**Chemicals on wood surfaces in office, research and teaching buildings**

Cotton swabs were wiped over wooden surfaces in office, research and teaching buildings. The collected material was extracted with aqueous ethanol and analyzed by reversed-phase LC-MS/MS in positive mode. Residues reflect both the wood and its finish and the people who touch it.

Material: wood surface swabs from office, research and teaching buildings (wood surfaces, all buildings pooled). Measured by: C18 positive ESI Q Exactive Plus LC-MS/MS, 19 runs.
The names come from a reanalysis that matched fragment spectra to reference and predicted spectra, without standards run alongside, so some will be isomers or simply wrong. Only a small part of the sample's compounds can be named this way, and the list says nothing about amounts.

Azelaic acid: found in 10 of 19 runs; Citrulline: found in 8 of 19 runs; Urocanic acid: found in 7 of 19 runs; Aspartic acid: found in 4 of 19 runs; Dexpanthenol: found in 3 of 19 runs; Pinocembrin: found in 2 of 19 runs.

Citrulline and urocanic acid are constituents of the skin's natural moisturizing factor, and azelaic acid comes from oxidized skin lipids, so skin contact is a major source. Pinocembrin is a plant flavanone found in honey and propolis, and its identification rests on only a few swabs.